== SCO2769 (Acetolactate synthase), Streptomyces coelicolor ==

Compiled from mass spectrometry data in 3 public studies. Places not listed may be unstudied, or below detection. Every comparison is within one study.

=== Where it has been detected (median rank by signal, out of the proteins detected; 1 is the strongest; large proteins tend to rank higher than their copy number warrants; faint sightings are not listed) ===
  cultured cells	#1100 of 2000 (3 studies, 630 to 1300)

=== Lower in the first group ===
  strain 8H1B vs wild type, in Streptomyces coelicolor colonies grown on SFM agar: 1.5-fold (n=3)
  strain 9H1B vs wild type, in Streptomyces coelicolor colonies grown on SFM agar: 1.6-fold (n=3)
  atrA overexpression vs empty vector, both in scbA deletion strain, 27 h, in Streptomyces coelicolor A3(2) scbA deletion strains grown on solid 79NG medium: 1.5-fold (n=3)